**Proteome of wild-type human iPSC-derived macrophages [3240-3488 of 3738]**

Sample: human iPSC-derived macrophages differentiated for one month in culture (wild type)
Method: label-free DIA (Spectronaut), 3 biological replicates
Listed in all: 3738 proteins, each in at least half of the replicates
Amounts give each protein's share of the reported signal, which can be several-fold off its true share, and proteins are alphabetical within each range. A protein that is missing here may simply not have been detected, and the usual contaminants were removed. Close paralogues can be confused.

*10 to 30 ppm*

| symbol | description |
| --- | --- |
| ABCF2 | ATP-binding cassette sub-family F member 2 |
| ADD1 | Alpha-adducin |
| AGO1 | Protein argonaute-1 |
| AGO3 | Protein argonaute-3 |
| AKT1 | RAC-alpha serine/threonine-protein kinase |
| ANKHD1 | Ankyrin repeat and KH domain-containing protein 1 |
| ANP32E | Acidic leucine-rich nuclear phosphoprotein 32 family member E |
| ASS1 | Argininosuccinate synthase |
| ATPAF2 | ATP synthase mitochondrial F1 complex assembly factor 2 |
| ATXN10 | Ataxin-10 |
| ATXN3 | Ataxin-3 |
| BAD | Bcl2-associated agonist of cell death |
| BCAS2 | Pre-mRNA-splicing factor SPF27 |
| BCKDHA | 2-oxoisovalerate dehydrogenase subunit alpha, mitochondrial |
| BCL10 | B-cell lymphoma/leukemia 10 |
| BCS1L | Mitochondrial chaperone BCS1 |
| BOP1 | Ribosome biogenesis protein BOP1 |
| BTF3 | Transcription factor BTF3 |
| BUD31 | Protein BUD31 homolog |
| BYSL | Bystin |
| C1orf122 | Uncharacterized protein C1orf122 |
| C1QA | Complement C1q subcomponent subunit A |
| C1QB | Complement C1q subcomponent subunit B |
| CCDC50 | Coiled-coil domain-containing protein 50 |
| CD14 | Monocyte differentiation antigen CD14 |
| CDA | Cytidine deaminase |
| CDC42BPB | Serine/threonine-protein kinase MRCK beta |
| CHD4 | Chromodomain-helicase-DNA-binding protein 4 |
| CHERP | Calcium homeostasis endoplasmic reticulum protein |
| CHURC1 | Protein Churchill |
| CLASP2 | CLIP-associating protein 2 |
| CLCA1 | Calcium-activated chloride channel regulator 1 |
| CLIP1 | CAP-Gly domain-containing linker protein 1 |
| CLPTM1L | Lipid scramblase CLPTM1L |
| CNPY4 | Protein canopy homolog 4 |
| CNRIP1 | CB1 cannabinoid receptor-interacting protein 1 |
| COG1 | Conserved oligomeric Golgi complex subunit 1 |
| COL4A1 | Collagen alpha-1(IV) chain |
| COL6A1 | Collagen alpha-1(VI) chain |
| CPSF2 | Cleavage and polyadenylation specificity factor subunit 2 |
| CRELD2 | Protein disulfide isomerase CRELD2 |
| CTNNA1 | Catenin alpha-1 |
| CUL4A | Cullin-4A |
| CUL5 | Cullin-5 |
| CWC15 | Spliceosome-associated protein CWC15 homolog |
| CYP20A1 | Cytochrome P450 20A1 |
| CYP51A1 | Lanosterol 14-alpha demethylase |
| CYRIA | CYFIP-related Rac1 interactor A |
| DDX18 | ATP-dependent RNA helicase DDX18 |
| DDX47 | Probable ATP-dependent RNA helicase DDX47 |
| DHTKD1 | 2-oxoadipate dehydrogenase complex component E1 |
| DHX36 | ATP-dependent DNA/RNA helicase DHX36 |
| DIS3 | Exosome complex exonuclease RRP44 |
| DMXL1 | DmX-like protein 1 |
| DNAJC2 | DnaJ homolog subfamily C member 2 |
| DNAJC9 | DnaJ homolog subfamily C member 9 |
| DOHH | Deoxyhypusine hydroxylase |
| DPYD | Dihydropyrimidine dehydrogenase [NADP(+)] |
| DUSP12 | Dual specificity protein phosphatase 12 |
| EDC4 | Enhancer of mRNA-decapping protein 4 |
| EGLN1 | Egl nine homolog 1 |
| EIF4G3 | Eukaryotic translation initiation factor 4 gamma 3 |
| ELP1 | Elongator complex protein 1 |
| EMG1 | Ribosomal RNA small subunit methyltransferase NEP1 |
| EPS15 | Epidermal growth factor receptor substrate 15 |
| EXOSC4 | Exosome complex component RRP41 |
| EXOSC5 | Exosome complex component RRP46 |
| F13A1 | Coagulation factor XIII A chain |
| FAR1 | Fatty acyl-CoA reductase 1 |
| FDFT1 | Squalene synthase |
| FIBP | Acidic fibroblast growth factor intracellular-binding protein |
| FN1 | Fibronectin |
| FNDC3B | Fibronectin type III domain-containing protein 3B |
| FRYL | Protein furry homolog-like |
| FTSJ3 | pre-rRNA 2'-O-ribose RNA methyltransferase FTSJ3 |
| FXR2 | RNA-binding protein FXR2 |
| GATB | Glutamyl-tRNA(Gln) amidotransferase subunit B, mitochondrial |
| GDAP1 | Ganglioside-induced differentiation-associated protein 1 |
| GLTP | Glycolipid transfer protein |
| GLYR1 | Cytokine-like nuclear factor N-PAC |
| GOLGA5 | Golgin subfamily A member 5 |
| GOLIM4 | Golgi integral membrane protein 4 |
| GPR180 | Integral membrane protein GPR180 |
| GTF2F2 | General transcription factor IIF subunit 2 |
| GTF3C5 | General transcription factor 3C polypeptide 5 |
| HAT1 | Histone acetyltransferase type B catalytic subunit |
| HBS1L | HBS1-like protein |
| HDAC4 | Histone deacetylase 4 |
| HEATR1 | HEAT repeat-containing protein 1 |
| HMBS | Porphobilinogen deaminase |
| HMGCS1 | Hydroxymethylglutaryl-CoA synthase, cytoplasmic |
| HPGD | 15-hydroxyprostaglandin dehydrogenase [NAD(+)] |
| HSCB | Iron-sulfur cluster co-chaperone protein HscB |
| HSPA14 | Heat shock 70 kDa protein 14 |
| IRF2BPL | Probable E3 ubiquitin-protein ligase IRF2BPL |
| IRF3 | Interferon regulatory factor 3 |
| ITGB3 | Integrin beta-3 |
| ITPRID2 | Protein ITPRID2 |
| ITSN2 | Intersectin-2 |
| KIAA2013 | Uncharacterized protein KIAA2013 |
| KLC4 | Kinesin light chain 4 |
| KPNA1 | Importin subunit alpha-5 |
| LAT2 | Linker for activation of T-cells family member 2 |
| LCLAT1 | Lysocardiolipin acyltransferase 1 |
| LEMD3 | Inner nuclear membrane protein Man1 |
| LGALS3BP | Galectin-3-binding protein |
| LILRB2 | Leukocyte immunoglobulin-like receptor subfamily B member 2 |
| LRRC8A | Volume-regulated anion channel subunit LRRC8A |
| MAN1A1 | Mannosyl-oligosaccharide 1,2-alpha-mannosidase IA |
| MAP3K2 | Mitogen-activated protein kinase kinase kinase 2 |
| MARK2 | Serine/threonine-protein kinase MARK2 |
| MAX | Protein max |
| MCMBP | Mini-chromosome maintenance complex-binding protein |
| METAP2 | Methionine aminopeptidase 2 |
| MIA3 | Transport and Golgi organization protein 1 homolog |
| MICAL3 | [F-actin]-monooxygenase MICAL3 |
| MICU2 | Calcium uptake protein 2, mitochondrial |
| MLST8 | Target of rapamycin complex subunit LST8 |
| MOCS3 | Adenylyltransferase and sulfurtransferase MOCS3 |
| MRI1 | Methylthioribose-1-phosphate isomerase |
| MRPL43 | Large ribosomal subunit protein mL43 |
| MRPL55 | Large ribosomal subunit protein mL55 |
| MRPS26 | Small ribosomal subunit protein mS26 |
| MSMO1 | Methylsterol monooxygenase 1 |
| MTFR1L | Mitochondrial fission regulator 1-like |
| MTHFS | 5-formyltetrahydrofolate cyclo-ligase |
| MTMR10 | Myotubularin-related protein 10 |
| MTMR6 | Phosphatidylinositol-3,5-bisphosphate 3-phosphatase MTMR6 |
| MTMR9 | Myotubularin-related protein 9 |
| MX2 | Interferon-induced GTP-binding protein Mx2 |
| MYL9 | Myosin regulatory light polypeptide 9 |
| MZT1 | Mitotic-spindle organizing protein 1 |
| NAIP | Baculoviral IAP repeat-containing protein 1 |
| NCDN | Neurochondrin |
| NCKIPSD | NCK-interacting protein with SH3 domain |
| NFS1 | Cysteine desulfurase |
| NME6 | Nucleoside diphosphate kinase 6 |
| NOL6 | Nucleolar protein 6 |
| NR3C1 | Glucocorticoid receptor |
| NT5DC1 | 5'-nucleotidase domain-containing protein 1 |
| NUDT18 | 8-oxo-dGDP phosphatase NUDT18 |
| NUMA1 | Nuclear mitotic apparatus protein 1 |
| NUP153 | Nuclear pore complex protein Nup153 |
| OCRL | Inositol polyphosphate 5-phosphatase OCRL |
| OSBPL3 | Oxysterol-binding protein-related protein 3 |
| PARS2 | Probable proline--tRNA ligase, mitochondrial |
| PDCD11 | Protein RRP5 homolog |
| PFAS | Phosphoribosylformylglycinamidine synthase |
| PFKFB3 | 6-phosphofructo-2-kinase/fructose-2,6-bisphosphatase 3 |
| PFKFB4 | 6-phosphofructo-2-kinase/fructose-2,6-bisphosphatase 4 |
| PHYKPL | 5-phosphohydroxy-L-lysine phospho-lyase |
| PIH1D1 | PIH1 domain-containing protein 1 |
| PIK3CD | Phosphatidylinositol 4,5-bisphosphate 3-kinase catalytic subunit delta isoform |
| PLA2G4A | Cytosolic phospholipase A2 |
| PLCB3 | 1-phosphatidylinositol 4,5-bisphosphate phosphodiesterase beta-3 |
| PLEKHF1 | Pleckstrin homology domain-containing family F member 1 |
| PLXNB2 | Plexin-B2 |
| POLR2H | DNA-directed RNA polymerases I, II, and III subunit RPABC3 |
| PPFIA1 | Liprin-alpha-1 |
| PPFIBP2 | Liprin-beta-2 |
| PPM1G | Protein phosphatase 1G |
| PPOX | Protoporphyrinogen oxidase |
| PPP1R11 | E3 ubiquitin-protein ligase PPP1R11 |
| PPP6R3 | Serine/threonine-protein phosphatase 6 regulatory subunit 3 |
| PPTC7 | Protein phosphatase PTC7 homolog |
| PRKRA | Interferon-inducible double-stranded RNA-dependent protein kinase activator A |
| PTRHD1 | Putative peptidyl-tRNA hydrolase PTRHD1 |
| PUM1 | Pumilio homolog 1 |
| RASAL2 | Ras GTPase-activating protein nGAP |
| RBM12 | RNA-binding protein 12 |
| RBM28 | RNA-binding protein 28 |
| REL | Proto-oncogene c-Rel |
| RIMOC1 | RAB7A-interacting MON1-CCZ1 complex subunit 1 |
| RMDN2 | Regulator of microtubule dynamics protein 2 |
| RNF2 | E3 ubiquitin-protein ligase RING2 |
| RPA1 | Replication protein A 70 kDa DNA-binding subunit |
| RRP8 | Ribosomal RNA-processing protein 8 |
| RRP9 | U3 small nucleolar RNA-interacting protein 2 |
| RTN4IP1 | NAD(P)H oxidoreductase RTN4IP1, mitochondrial |
| SAFB2 | Scaffold attachment factor B2 |
| SAMD4B | Protein Smaug homolog 2 |
| SART1 | U4/U6.U5 tri-snRNP-associated protein 1 |
| SART3 | Spliceosome associated factor 3, U4/U6 recycling protein |
| SCFD2 | Sec1 family domain-containing protein 2 |
| SCLY | Selenocysteine lyase |
| SFXN2 | Sideroflexin-2 |
| SH3GLB2 | Endophilin-B2 |
| SHROOM3 | Protein Shroom3 |
| SKIC2 | Superkiller complex protein 2 |
| SLC12A2 | Solute carrier family 12 member 2 |
| SLC20A1 | Sodium-dependent phosphate transporter 1 |
| SLC30A5 | Proton-coupled zinc antiporter SLC30A5 |
| SLFN5 | Schlafen family member 5 |
| SMARCA5 | SWI/SNF-related matrix-associated actin-dependent regulator of chromatin subfamily A member 5 |
| SMARCE1 | SWI/SNF-related matrix-associated actin-dependent regulator of chromatin subfamily E member 1 |
| SMC3 | Structural maintenance of chromosomes protein 3 |
| SMG9 | Nonsense-mediated mRNA decay factor SMG9 |
| SNW1 | SNW domain-containing protein 1 |
| SNX15 | Sorting nexin-15 |
| SORBS3 | Vinexin |
| SPAG7 | Sperm-associated antigen 7 |
| SPAST | Spastin |
| SPINT1 | Kunitz-type protease inhibitor 1 |
| SRGAP2 | SLIT-ROBO Rho GTPase-activating protein 2 |
| SRRM1 | Serine/arginine repetitive matrix protein 1 |
| SRSF4 | Serine/arginine-rich splicing factor 4 |
| SRSF5 | Serine/arginine-rich splicing factor 5 |
| STAM | Signal transducing adapter molecule 1 |
| STARD7 | StAR-related lipid transfer protein 7, mitochondrial |
| STAU2 | Double-stranded RNA-binding protein Staufen homolog 2 |
| STX10 | Syntaxin-10 |
| SUPT5H | Transcription elongation factor SPT5 |
| TARBP2 | RISC-loading complex subunit TARBP2 |
| TBC1D1 | TBC1 domain family member 1 |
| TBCE | Tubulin-specific chaperone E |
| TDRKH | Tudor and KH domain-containing protein |
| TES | Testin |
| TFCP2 | Alpha-globin transcription factor CP2 |
| THOC1 | THO complex subunit 1 |
| THOC6 | THO complex subunit 6 |
| THYN1 | Thymocyte nuclear protein 1 |
| TM7SF3 | Transmembrane 7 superfamily member 3 |
| TMEM147 | BOS complex subunit TMEM147 |
| TOM1L2 | TOM1-like protein 2 |
| TOR2A | Torsin-2A |
| TRAPPC10 | Trafficking protein particle complex subunit 10 |
| TRAPPC11 | Trafficking protein particle complex subunit 11 |
| TRAPPC12 | Trafficking protein particle complex subunit 12 |
| TRIM65 | E3 ubiquitin-protein ligase TRIM65 |
| TRIP10 | Cdc42-interacting protein 4 |
| TRIP12 | E3 ubiquitin-protein ligase TRIP12 |
| TRIR | Telomerase RNA component interacting RNase |
| U2SURP | U2 snRNP-associated SURP motif-containing protein |
| UBE2H | Ubiquitin-conjugating enzyme E2 H |
| UBE2J1 | Ubiquitin-conjugating enzyme E2 J1 |
| UBE2Q1 | Ubiquitin-conjugating enzyme E2 Q1 |
| UBE2R2 | Ubiquitin-conjugating enzyme E2 R2 |
| UBTF | Nucleolar transcription factor 1 |
| UPF2 | Regulator of nonsense transcripts 2 |
| USP11 | Ubiquitin carboxyl-terminal hydrolase 11 |
| UTP18 | U3 small nucleolar RNA-associated protein 18 homolog |
| VIPAS39 | Spermatogenesis-defective protein 39 homolog |
| VPS33B | Vacuolar protein sorting-associated protein 33B |
| VPS50 | Syndetin |
| WDR48 | WD repeat-containing protein 48 |
| XPO4 | Exportin-4 |
| XRN1 | 5'-3' exoribonuclease 1 |
| YPEL5 | Protein yippee-like 5 |
| ZRANB2 | Zinc finger Ran-binding domain-containing protein 2 |